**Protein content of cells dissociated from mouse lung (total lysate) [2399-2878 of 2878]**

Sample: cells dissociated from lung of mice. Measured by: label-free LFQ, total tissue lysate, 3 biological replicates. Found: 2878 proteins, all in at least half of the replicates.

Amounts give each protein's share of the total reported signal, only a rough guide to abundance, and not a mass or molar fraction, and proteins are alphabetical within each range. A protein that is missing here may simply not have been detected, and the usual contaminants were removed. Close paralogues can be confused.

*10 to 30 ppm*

| Gene name | Name |
| --- | --- |
| Acot1 | Acyl-coenzyme A thioesterase 1 |
| Acsf3 | Malonate--CoA ligase ACSF3, mitochondrial |
| Acss2 | Acetyl-coenzyme A synthetase, cytoplasmic |
| Adissp | Adipose-secreted signaling protein |
| Akr1c13 | Aldo-keto reductase family 1 member C13 |
| Ankrd44 | Serine/threonine-protein phosphatase 6 regulatory ankyrin repeat subunit B |
| Ap1s1 | AP-1 complex subunit sigma-1A |
| Apip | Methylthioribulose-1-phosphate dehydratase |
| Appl1 | DCC-interacting protein 13-alpha |
| Arhgap17 | Rho GTPase-activating protein 17 |
| Arhgap18 | Rho GTPase-activating protein 18 |
| Arhgap30 | Rho GTPase-activating protein 30 |
| Arhgef2 | Rho guanine nucleotide exchange factor 2 |
| Asrgl1 | Isoaspartyl peptidase/L-asparaginase |
| Ate1 | Arginyl-tRNA--protein transferase 1 |
| Atg5 | Autophagy protein 5 |
| Atl2 | Atlastin-2 |
| Atp13a1 | Endoplasmic reticulum transmembrane helix translocase |
| Bag1 | BAG family molecular chaperone regulator 1 |
| Bmpr2 | Bone morphogenetic protein receptor type-2 |
| Bub3 | Mitotic checkpoint protein BUB3 |
| Bzw2 | eIF5-mimic protein 1 |
| Camk1 | Calcium/calmodulin-dependent protein kinase type 1 |
| Camk2g | Calcium/calmodulin-dependent protein kinase type II subunit gamma |
| Cars1 | Cysteine--tRNA ligase, cytoplasmic |
| Cars2 | Probable cysteine--tRNA ligase, mitochondrial |
| Ccdc88b | Coiled-coil domain-containing protein 88B |
| Ces1c | Carboxylesterase 1C |
| Chchd1 | Small ribosomal subunit protein mS37 |
| Ciao1 | Probable cytosolic iron-sulfur protein assembly protein CIAO1 |
| Clic3 | Chloride intracellular channel protein 3 |
| COA4 | Cytochrome c oxidase assembly factor 4 homolog, mitochondrial |
| Coa6 | Cytochrome c oxidase assembly factor 6 homolog |
| Copg1 | Coatomer subunit gamma-1 |
| Coq3 | Ubiquinone biosynthesis O-methyltransferase, mitochondrial |
| Cpd | Carboxypeptidase D |
| Cpsf6 | Cleavage and polyadenylation specificity factor subunit 6 |
| Dcakd | Dephospho-CoA kinase domain-containing protein |
| Dctn3 | Dynactin subunit 3 |
| Dnajb1 | DnaJ homolog subfamily B member 1 |
| Dnttip2 | Deoxynucleotidyltransferase terminal-interacting protein 2 |
| Dynlt1 | Dynein light chain Tctex-type 1 |
| Ehbp1l1 | EH domain-binding protein 1-like protein 1 |
| Eif4a2 | Eukaryotic initiation factor 4A-II |
| Eif4g2 | Eukaryotic translation initiation factor 4 gamma 2 |
| Eml4 | Echinoderm microtubule-associated protein-like 4 |
| Faf1 | FAS-associated factor 1 |
| Fgfr1op2 | FGFR1 oncogene partner 2 homolog |
| Fhl3 | Four and a half LIM domains protein 3 |
| Fn1 | Fibronectin |
| Frmd8 | FERM domain-containing protein 8 |
| Fut11 | GDP-fucose protein O-fucosyltransferase 4 |
| Gabarap | Gamma-aminobutyric acid receptor-associated protein |
| Gak | Cyclin-G-associated kinase |
| Galnt1 | Polypeptide N-acetylgalactosaminyltransferase 1 |
| Gbe1 | 1,4-alpha-glucan-branching enzyme |
| Gc | Vitamin D-binding protein |
| Glyr1 | Cytokine-like nuclear factor N-PAC |
| Gsta4 | Glutathione S-transferase A4 |
| Gucy1b1 | Guanylate cyclase soluble subunit beta-1 |
| Hnrnpa0 | Heterogeneous nuclear ribonucleoprotein A0 |
| Hs1bp3 | HCLS1-binding protein 3 |
| Hvcn1 | Voltage-gated hydrogen channel 1 |
| Itga4 | Integrin alpha-4 |
| Kel | Kell blood group glycoprotein homolog |
| Ldah | Lipid droplet-associated hydrolase |
| Macf1 | Microtubule-actin cross-linking factor 1, isoforms 1/2/3/4 |
| Magi3 | Membrane-associated guanylate kinase, WW and PDZ domain-containing protein 3 |
| Mospd2 | Motile sperm domain-containing protein 2 |
| Mrpl43 | Large ribosomal subunit protein mL43 |
| Mrps2 | Small ribosomal subunit protein uS2m |
| Mrps24 | Small ribosomal subunit protein uS3m |
| Mrps26 | Small ribosomal subunit protein mS26 |
| Mrps5 | Small ribosomal subunit protein uS5m |
| Mtpap | Poly(A) RNA polymerase, mitochondrial |
| Myo1e | Unconventional myosin-Ie |
| Naa50 | N-alpha-acetyltransferase 50 |
| Nagpa | N-acetylglucosamine-1-phosphodiester alpha-N-acetylglucosaminidase |
| Nubpl | Iron-sulfur cluster transfer protein NUBPL |
| Odr4 | Protein odr-4 homolog |
| Osbpl9 | Oxysterol-binding protein-related protein 9 |
| P01864 | Ig gamma-2A chain C region secreted form |
| Pacs1 | Phosphofurin acidic cluster sorting protein 1 |
| Pals2 | Protein PALS2 |
| Pdcd4 | Programmed cell death protein 4 |
| Pds5b | Sister chromatid cohesion protein PDS5 homolog B |
| Pgm3 | Phosphoacetylglucosamine mutase |
| Phf5a | PHD finger-like domain-containing protein 5A |
| Pi4k2a | Phosphatidylinositol 4-kinase type 2-alpha |
| Plpp3 | Phospholipid phosphatase 3 |
| Pros1 | Vitamin K-dependent protein S |
| Psph | Phosphoserine phosphatase |
| Ptpmt1 | Phosphatidylglycerophosphatase and protein-tyrosine phosphatase 1 |
| Rab11fip1 | Rab11 family-interacting protein 1 |
| Rab31 | Ras-related protein Rab-31 |
| Rab44 | Ras-related protein Rab-44 |
| Rab6b | Ras-related protein Rab-6B |
| Rbm39 | RNA-binding protein 39 |
| Rbpms | RNA-binding protein with multiple splicing |
| Reg3g | Regenerating islet-derived protein 3-gamma |
| Ripk1 | Receptor-interacting serine/threonine-protein kinase 1 |
| Rps6ka5 | Ribosomal protein S6 kinase alpha-5 |
| Scly | Selenocysteine lyase |
| Sdcbp | Syntenin-1 |
| Sdhaf2 | Succinate dehydrogenase assembly factor 2, mitochondrial |
| Serpina1c/Serpina1a | Alpha-1-antitrypsin 1-3 |
| Sf3a1 | Splicing factor 3A subunit 1 |
| Shmt1 | Serine hydroxymethyltransferase, cytosolic |
| Slc12a6 | Solute carrier family 12 member 6 |
| Slc29a1 | Equilibrative nucleoside transporter 1 |
| Slc9a1 | Sodium/hydrogen exchanger 1 |
| Smc1a | Structural maintenance of chromosomes protein 1A |
| Sp100 | Nuclear autoantigen Sp-100 |
| Srprb | Signal recognition particle receptor subunit beta |
| Stam | Signal transducing adapter molecule 1 |
| Stim2 | Stromal interaction molecule 2 |
| Strn4 | Striatin-4 |
| Tbc1d15 | TBC1 domain family member 15 |
| Tbc1d17 | TBC1 domain family member 17 |
| Tex264 | Testis-expressed protein 264 homolog |
| Themis2 | Protein THEMIS2 |
| Tiprl | TIP41-like protein |
| Tmem254 | Transmembrane protein 254 |
| Tmem63a | Mechanosensitive cation channel TMEM63A |
| Tmem67 | Meckelin |
| Trpv2 | Transient receptor potential cation channel subfamily V member 2 |
| Tsn | Translin |
| Tspan2 | Tetraspanin-2 |
| Ufl1 | E3 UFM1-protein ligase 1 |
| Vps13c | Intermembrane lipid transfer protein VPS13C |
| Wdr48 | WD repeat-containing protein 48 |
| Wdr77 | Methylosome protein WDR77 |
| Wipf1 | WAS/WASL-interacting protein family member 1 |
| Wiz | Protein Wiz |
| Wnk1 | Serine/threonine-protein kinase WNK1 |
| Znf512 | Zinc finger protein 512 |

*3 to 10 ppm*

| Symbol | Name |
| --- | --- |
| Abcf2 | ATP-binding cassette sub-family F member 2 |
| Abhd17b | Alpha/beta hydrolase domain-containing protein 17B |
| Acp5 | Tartrate-resistant acid phosphatase type 5 |
| Acss3 | Acyl-CoA synthetase short-chain family member 3, mitochondrial |
| Acta1 | Actin, alpha skeletal muscle |
| Adam17 | Disintegrin and metalloproteinase domain-containing protein 17 |
| Adam9 | Disintegrin and metalloproteinase domain-containing protein 9 |
| Adgrl4 | Adhesion G protein-coupled receptor L4 |
| Agpat5 | 1-acyl-sn-glycerol-3-phosphate acyltransferase epsilon |
| Alox15 | Polyunsaturated fatty acid lipoxygenase ALOX15 |
| Ano1 | Anoctamin-1 |
| Aoc3 | Amine oxidase [copper-containing] 3 |
| Ap3m1 | AP-3 complex subunit mu-1 |
| Arfgap2 | ADP-ribosylation factor GTPase-activating protein 2 |
| Arih1 | E3 ubiquitin-protein ligase ARIH1 |
| Arl1 | ADP-ribosylation factor-like protein 1 |
| Arl15 | ADP-ribosylation factor-like protein 15 |
| Arl2 | ADP-ribosylation factor-like protein 2 |
| Arpin | Arpin |
| Arrb2 | Beta-arrestin-2 |
| Atg3 | Ubiquitin-like-conjugating enzyme ATG3 |
| Atp13a3 | Polyamine-transporting ATPase 13A3 |
| Atp1a2 | Sodium/potassium-transporting ATPase subunit alpha-2 |
| Atp2c1 | Calcium-transporting ATPase type 2C member 1 |
| Atrx | Transcriptional regulator ATRX |
| Axl | Tyrosine-protein kinase receptor UFO |
| B9d2 | B9 domain-containing protein 2 |
| Babam2 | BRISC and BRCA1-A complex member 2 |
| Bak1 | Bcl-2 homologous antagonist/killer |
| Basp1 | Brain acid soluble protein 1 |
| Baz1b | Tyrosine-protein kinase BAZ1B |
| Bcas2 | Pre-mRNA-splicing factor SPF27 |
| Bclaf1 | Bcl-2-associated transcription factor 1 |
| Bicd2 | Protein bicaudal D homolog 2 |
| Bin1 | Myc box-dependent-interacting protein 1 |
| Bnip3l | BCL2/adenovirus E1B 19 kDa protein-interacting protein 3-like |
| Btk | Tyrosine-protein kinase BTK |
| Cap2 | Adenylyl cyclase-associated protein 2 |
| Card19 | Caspase recruitment domain-containing protein 19 |
| Casp6 | Caspase-6 |
| Ccdc93 | Coiled-coil domain-containing protein 93 |
| Cd1d1 | Antigen-presenting glycoprotein CD1d1 |
| Cd48 | CD48 antigen |
| Cd55 | Complement decay-accelerating factor, GPI-anchored |
| Cd79a | B-cell antigen receptor complex-associated protein alpha chain |
| Cdk5rap3 | CDK5 regulatory subunit-associated protein 3 |
| Cfdp1 | Craniofacial development protein 1 |
| Cggbp1 | CGG triplet repeat-binding protein 1 |
| Cgn | Cingulin |
| Chchd6 | MICOS complex subunit Mic25 |
| Chm | Rab proteins geranylgeranyltransferase component A 1 |
| Commd2 | COMM domain-containing protein 2 |
| Coq5 | 2-methoxy-6-polyprenyl-1,4-benzoquinol methylase, mitochondrial |
| Csnk2a2 | Casein kinase II subunit alpha' |
| Cstf2 | Cleavage stimulation factor subunit 2 |
| Ctdp1 | RNA polymerase II subunit A C-terminal domain phosphatase |
| Cul1 | Cullin-1 |
| Cul2 | Cullin-2 |
| Cul3 | Cullin-3 |
| Cyp39a1 | 24-hydroxycholesterol 7-alpha-hydroxylase |
| Cyp51a1 | Lanosterol 14-alpha demethylase |
| Dars2 | Aspartate--tRNA ligase, mitochondrial |
| Dcun1d1 | DCN1-like protein 1 |
| Ddah1 | N(G),N(G)-dimethylarginine dimethylaminohydrolase 1 |
| Ddx17 | Probable ATP-dependent RNA helicase DDX17 |
| Ddx21 | Nucleolar RNA helicase 2 |
| Ddx6 | Probable ATP-dependent RNA helicase DDX6 |
| Dennd10 | DENN domain-containing protein 10 |
| Dffa | DNA fragmentation factor subunit alpha |
| Drap1 | Dr1-associated corepressor |
| Edc4 | Enhancer of mRNA-decapping protein 4 |
| Efr3a | Protein EFR3 homolog A |
| Eif2s2 | Eukaryotic translation initiation factor 2 subunit 2 |
| Elmo1 | Engulfment and cell motility protein 1 |
| Emc10 | ER membrane protein complex subunit 10 |
| Emc3 | ER membrane protein complex subunit 3 |
| Emilin1 | EMILIN-1 |
| Enoph1 | Enolase-phosphatase E1 |
| Epb41l3 | Band 4.1-like protein 3 |
| F10 | Coagulation factor X |
| F3 | Tissue factor |
| Fam107b | Protein FAM107B |
| Fam50a | Protein FAM50A |
| Fcho2 | F-BAR domain only protein 2 |
| Fcrla | Fc receptor-like A |
| Fgd3 | FYVE, RhoGEF and PH domain-containing protein 3 |
| Fkbp10 | Peptidyl-prolyl cis-trans isomerase FKBP10 |
| Fkbp3 | Peptidyl-prolyl cis-trans isomerase FKBP3 |
| Fzd7/Fzd2 | Frizzled-7 |
| Gabpa | GA-binding protein alpha chain |
| Gapvd1 | GTPase-activating protein and VPS9 domain-containing protein 1 |
| Gas6 | Growth arrest-specific protein 6 |
| Gga1 | ADP-ribosylation factor-binding protein GGA1 |
| Ggct | Gamma-glutamylcyclotransferase |
| Ggcx | Vitamin K-dependent gamma-carboxylase |
| Gnaz | Guanine nucleotide-binding protein G(z) subunit alpha |
| Gng10 | Guanine nucleotide-binding protein G(I)/G(S)/G(O) subunit gamma-10 |
| Gpx7 | Glutathione peroxidase 7 |
| Gstz1 | Maleylacetoacetate isomerase |
| Gtf2f1 | General transcription factor IIF subunit 1 |
| Gtf2f2 | General transcription factor IIF subunit 2 |
| Gtpbp1 | GTP-binding protein 1 |
| Gzma | Granzyme A |
| H1-4 | Histone H1.4 |
| H2ac20/Hist2h2aa1 | Histone H2A type 2-C |
| H2az2/H2az1 | Histone H2A.V |
| Hk2 | Hexokinase-2 |
| Hnrnpdl | Heterogeneous nuclear ribonucleoprotein D-like |
| Iars1 | Isoleucine--tRNA ligase, cytoplasmic |
| Ifngr1 | Interferon gamma receptor 1 |
| Ik | Protein Red |
| Impdh1 | Inosine-5'-monophosphate dehydrogenase 1 |
| Inf2 | Inverted formin-2 |
| Ipo5 | Importin-5 |
| Iqgap2 | Ras GTPase-activating-like protein IQGAP2 |
| Itga7 | Integrin alpha-7 |
| Itih2 | Inter-alpha-trypsin inhibitor heavy chain H2 |
| Kank2 | KN motif and ankyrin repeat domain-containing protein 2 |
| Kbtbd11 | Kelch repeat and BTB domain-containing protein 11 |
| Kif2a | Kinesin-like protein KIF2A |
| Kng1 | Kininogen-1 |
| Kpna3 | Importin subunit alpha-4 |
| Lars1 | Leucine--tRNA ligase, cytoplasmic |
| Letmd1 | LETM1 domain-containing protein 1 |
| Lig3 | DNA ligase 3 |
| Limd2 | LIM domain-containing protein 2 |
| Lipe | Hormone-sensitive lipase |
| Lpxn | Leupaxin |
| Lrat | Lecithin retinol acyltransferase |
| Lrrc32 | Transforming growth factor beta activator LRRC32 |
| Lrrc47 | Leucine-rich repeat-containing protein 47 |
| Lrrn4 | Leucine-rich repeat neuronal protein 4 |
| Luc7l | Putative RNA-binding protein Luc7-like 1 |
| Macroh2a2 | Core histone macro-H2A.2 |
| Mcl1 | Induced myeloid leukemia cell differentiation protein Mcl-1 homolog |
| Metap2 | Methionine aminopeptidase 2 |
| Mfn1 | Mitofusin-1 |
| Mipep | Mitochondrial intermediate peptidase |
| Mki67 | Proliferation marker protein Ki-67 |
| Mks1 | Tectonic-like complex member MKS1 |
| Mrpl1 | Large ribosomal subunit protein uL1m |
| Mrpl14 | Large ribosomal subunit protein uL14m |
| Mrpl16 | Large ribosomal subunit protein uL16m |
| Mrpl17 | Large ribosomal subunit protein bL17m |
| Mrpl30 | Large ribosomal subunit protein uL30m |
| Mrpl48 | Large ribosomal subunit protein mL48 |
| Mrps11 | Small ribosomal subunit protein uS11m |
| Mrps6 | Small ribosomal subunit protein bS6m |
| Ms4a1 | B-lymphocyte antigen CD20 |
| Mta2 | Metastasis-associated protein MTA2 |
| Muc1 | Mucin-1 |
| Mxra8 | Matrix remodeling-associated protein 8 |
| Mybbp1a | Myb-binding protein 1A |
| Ncf1 | Neutrophil cytosol factor 1 |
| Nckap1l | Nck-associated protein 1-like |
| Ndufaf4 | NADH dehydrogenase [ubiquinone] 1 alpha subcomplex assembly factor 4 |
| Nectin3 | Nectin-3 |
| Nedd8 | Ubiquitin-like protein NEDD8 |
| Nenf | Neudesin |
| Nfkb2 | Nuclear factor NF-kappa-B p100 subunit |
| Nme3 | Nucleoside diphosphate kinase 3 |
| Nolc1 | Nucleolar and coiled-body phosphoprotein 1 |
| Nop56 | Nucleolar protein 56 |
| Nr3c1 | Glucocorticoid receptor |
| Nrdc | Nardilysin |
| Nubp2 | Cytosolic Fe-S cluster assembly factor NUBP2 |
| Nucks1 | Nuclear ubiquitous casein and cyclin-dependent kinase substrate 1 |
| Nudcd2 | NudC domain-containing protein 2 |
| Nudt21 | Cleavage and polyadenylation specificity factor subunit 5 |
| Nup214 | Nuclear pore complex protein Nup214 |
| Nup50 | Nuclear pore complex protein Nup50 |
| Ogfr | Opioid growth factor receptor |
| Ogn | Mimecan |
| Oma1 | Metalloendopeptidase OMA1, mitochondrial |
| Oplah | 5-oxoprolinase |
| Paip1 | Polyadenylate-binding protein-interacting protein 1 |
| Pbrm1 | Protein polybromo-1 |
| Pcnp | PEST proteolytic signal-containing nuclear protein |
| Pcyt2 | Ethanolamine-phosphate cytidylyltransferase |
| Pde12 | 2',5'-phosphodiesterase 12 |
| Pde3a | cGMP-inhibited 3',5'-cyclic phosphodiesterase 3A |
| Pdk2 | [Pyruvate dehydrogenase (acetyl-transferring)] kinase isozyme 2, mitochondrial |
| Pdlim2 | PDZ and LIM domain protein 2 |
| Pear1 | Platelet endothelial aggregation receptor 1 |
| Phf2 | Lysine-specific demethylase PHF2 |
| Pigr | Polymeric immunoglobulin receptor |
| Plcd1 | 1-phosphatidylinositol 4,5-bisphosphate phosphodiesterase delta-1 |
| Plg | Plasminogen |
| Pnn | Pinin |
| Pold1 | DNA polymerase delta catalytic subunit |
| Ppid | Peptidyl-prolyl cis-trans isomerase D |
| Ppm1f | Protein phosphatase 1F |
| Ppp2r1b | Serine/threonine-protein phosphatase 2A 65 kDa regulatory subunit A beta isoform |
| Ppp2r5a | Serine/threonine-protein phosphatase 2A 56 kDa regulatory subunit alpha isoform |
| Ppp5c | Serine/threonine-protein phosphatase 5 |
| Ppp6r1 | Serine/threonine-protein phosphatase 6 regulatory subunit 1 |
| Pptc7 | Protein phosphatase PTC7 homolog |
| Prkab1/Prkab2 | 5'-AMP-activated protein kinase subunit beta-1 |
| Prpf19 | Pre-mRNA-processing factor 19 |
| Prrc2c | Protein PRRC2C |
| Psip1 | PC4 and SFRS1-interacting protein |
| Ptpn18 | Tyrosine-protein phosphatase non-receptor type 18 |
| Ptpn9 | Tyrosine-protein phosphatase non-receptor type 9 |
| Ptprf | Receptor-type tyrosine-protein phosphatase F |
| Ptprm | Receptor-type tyrosine-protein phosphatase mu |
| Rab12 | Ras-related protein Rab-12 |
| Rabif | Guanine nucleotide exchange factor MSS4 |
| Rasal3 | RAS protein activator like-3 |
| Raver1 | Ribonucleoprotein PTB-binding 1 |
| Rbm14 | RNA-binding protein 14 |
| Rbm25 | RNA-binding protein 25 |
| Rbx1 | E3 ubiquitin-protein ligase RBX1 |
| Rdh12 | Retinol dehydrogenase 12 |
| Reck | Reversion-inducing cysteine-rich protein with Kazal motifs |
| Reep6 | Receptor expression-enhancing protein 6 |
| Retreg2 | Reticulophagy regulator 2 |
| Rfk | Riboflavin kinase |
| Rigi | Antiviral innate immune response receptor RIG-I |
| Rnf2 | E3 ubiquitin-protein ligase RING2 |
| Rnps1 | RNA-binding protein with serine-rich domain 1 |
| Rpa1 | Replication protein A 70 kDa DNA-binding subunit |
| Rsl1d1 | Ribosomal L1 domain-containing protein 1 |
| Safb | Scaffold attachment factor B1 |
| Safb2 | Scaffold attachment factor B2 |
| Saraf | Store-operated calcium entry-associated regulatory factor |
| Sarnp | SAP domain-containing ribonucleoprotein |
| Sart3 | Spliceosome associated factor 3, U4/U6 recycling protein |
| Scfd2 | Sec1 family domain-containing protein 2 |
| Scn3b | Sodium channel regulatory subunit beta-3 |
| Sco2 | Protein SCO2 homolog, mitochondrial |
| Selenom | Selenoprotein M |
| Septin8 | Septin-8 |
| Serhl | Serine hydrolase-like protein |
| Serpinb2 | Plasminogen activator inhibitor 2, macrophage |
| Sf3a3 | Splicing factor 3A subunit 3 |
| Sf3b1 | Splicing factor 3B subunit 1 |
| Sf3b5 | Splicing factor 3B subunit 5 |
| Sgcd | Delta-sarcoglycan |
| Shc1 | SHC-transforming protein 1 |
| Sigirr | Single Ig IL-1-related receptor |
| Sil1 | Nucleotide exchange factor SIL1 |
| Skap2 | Src kinase-associated phosphoprotein 2 |
| Skt | Sickle tail protein |
| Slc16a10 | Monocarboxylate transporter 10 |
| Slc1a5 | Neutral amino acid transporter B(0) |
| Slc25a40 | Mitochondrial glutathione transporter SLC25A40 |
| Slc25a45 | Solute carrier family 25 member 45 |
| Slc27a4 | Long-chain fatty acid transport protein 4 |
| Slc30a7 | Zinc transporter 7 |
| Slc34a2 | Sodium-dependent phosphate transport protein 2B |
| Slirp | SRA stem-loop-interacting RNA-binding protein, mitochondrial |
| Smchd1 | Structural maintenance of chromosomes flexible hinge domain-containing protein 1 |
| Smpd2 | Sphingomyelin phosphodiesterase 2 |
| Snrnp200 | U5 small nuclear ribonucleoprotein 200 kDa helicase |
| Snrpa | U1 small nuclear ribonucleoprotein A |
| Snu13 | NHP2-like protein 1 |
| Snx9 | Sorting nexin-9 |
| Spg7 | Mitochondrial inner membrane m-AAA protease component paraplegin |
| Spns1 | Protein spinster homolog 1 |
| Sppl2a | Signal peptide peptidase-like 2A |
| Sptlc1 | Serine palmitoyltransferase 1 |
| Srrm2 | Serine/arginine repetitive matrix protein 2 |
| Supt16h | FACT complex subunit SPT16 |
| Supt6h | Transcription elongation factor SPT6 |
| Tars1 | Threonine--tRNA ligase 1, cytoplasmic |
| Tcea1 | Transcription elongation factor A protein 1 |
| Tcof1 | Treacle protein |
| Thrap3 | Thyroid hormone receptor-associated protein 3 |
| Tmed1 | Transmembrane emp24 domain-containing protein 1 |
| Tmem222 | Transmembrane protein 222 |
| Tmod1 | Tropomodulin-1 |
| Top2a | DNA topoisomerase 2-alpha |
| Tpr | Nucleoprotein TPR |
| Trmt5 | tRNA (guanine(37)-N(1))-methyltransferase |
| Tuba8 | Tubulin alpha-8 chain |
| U2af1 | Splicing factor U2AF 35 kDa subunit |
| U2af2 | Splicing factor U2AF 65 kDa subunit |
| Uap1 | UDP-N-acetylhexosamine pyrophosphorylase |
| Ube2j1 | Ubiquitin-conjugating enzyme E2 J1 |
| Ube2z | Ubiquitin-conjugating enzyme E2 Z |
| Ublcp1 | Ubiquitin-like domain-containing CTD phosphatase 1 |
| Usp15 | Ubiquitin carboxyl-terminal hydrolase 15 |
| Usp9x | Ubiquitin carboxyl-terminal hydrolase 9X |
| Vars2 | Valine--tRNA ligase, mitochondrial |
| Vcpip1 | Deubiquitinating protein VCPIP1 |
| Vkorc1l1 | Vitamin K epoxide reductase complex subunit 1-like protein 1 |
| Vnn1 | Pantetheinase |
| Vps4a | Vacuolar protein sorting-associated protein 4A |
| Wdfy4 | WD repeat- and FYVE domain-containing protein 4 |
| Wdr82 | WD repeat-containing protein 82 |
| Xpnpep3 | Xaa-Pro aminopeptidase 3 |
| Yipf5 | Protein YIPF5 |
| Ythdc1 | YTH domain-containing protein 1 |
| Zap70 | Tyrosine-protein kinase ZAP-70 |
| Zpr1 | Zinc finger protein ZPR1 |

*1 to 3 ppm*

| Symbol | Name |
| --- | --- |
| Api5 | Apoptosis inhibitor 5 |
| C5 | Complement C5 |
| Card9 | Caspase recruitment domain-containing protein 9 |
| Cdk11b | Cyclin-dependent kinase 11B |
| Ctcf | Transcriptional repressor CTCF |
| Ctsg | Cathepsin G |
| Cul5 | Cullin-5 |
| Dkc1 | H/ACA ribonucleoprotein complex subunit DKC1 |
| Dnmt1 | DNA (cytosine-5)-methyltransferase 1 |
| Dsp | Desmoplakin |
| Fen1 | Flap endonuclease 1 |
| Fyb1 | FYN-binding protein 1 |
| Git2 | ARF GTPase-activating protein GIT2 |
| H1-5 | Histone H1.5 |
| Hcfc1 | Host cell factor 1 |
| Mndal | Myeloid cell nuclear differentiation antigen-like protein |
| Myo5a | Unconventional myosin-Va |
| Nop58 | Nucleolar protein 58 |
| P03987 | Ig gamma-3 chain C region |
| Parp1 | Poly [ADP-ribose] polymerase 1 |
| Prpf6 | Pre-mRNA-processing factor 6 |
| Rai14 | Ankycorbin |
| Rprd1b | Regulation of nuclear pre-mRNA domain-containing protein 1B |
| Sltm | SAFB-like transcription modulator |
| Smarca4 | SWI/SNF-related matrix-associated actin-dependent regulator of chromatin subfamily A member 4 |
| Smarca5 | SWI/SNF-related matrix-associated actin-dependent regulator of chromatin subfamily A member 5 |
| Snrnp70 | U1 small nuclear ribonucleoprotein 70 kDa |
| Snrpf | Small nuclear ribonucleoprotein F |
| Srrt | Serrate RNA effector molecule homolog |
| Srsf1 | Serine/arginine-rich splicing factor 1 |
| Srsf3 | Serine/arginine-rich splicing factor 3 |
| Srsf7 | Serine/arginine-rich splicing factor 7 |
| Tmem214 | Transmembrane protein 214 |
| Tmem70 | Transmembrane protein 70, mitochondrial |
| Top1 | DNA topoisomerase 1 |
| Tra2b | Transformer-2 protein homolog beta |
| Xrcc6 | X-ray repair cross-complementing protein 6 |
| Xrn2 | 5'-3' exoribonuclease 2 |
| Yy1 | Transcriptional repressor protein YY1 |
| Zbtb1 | Zinc finger and BTB domain-containing protein 1 |

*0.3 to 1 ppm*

| Gene | Protein name |
| --- | --- |
| Chd4 | Chromodomain-helicase-DNA-binding protein 4 |
| Hp1bp3 | Heterochromatin protein 1-binding protein 3 |
| Nup155 | Nuclear pore complex protein Nup155 |
| Plrg1 | Pleiotropic regulator 1 |
| Smarcc2 | SWI/SNF complex subunit SMARCC2 |
| Smc3 | Structural maintenance of chromosomes protein 3 |
| Srsf6 | Serine/arginine-rich splicing factor 6 |
| Top2b | DNA topoisomerase 2-beta |

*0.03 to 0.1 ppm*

| Gene | Description |
| --- | --- |
| Myh6 | Myosin-6 |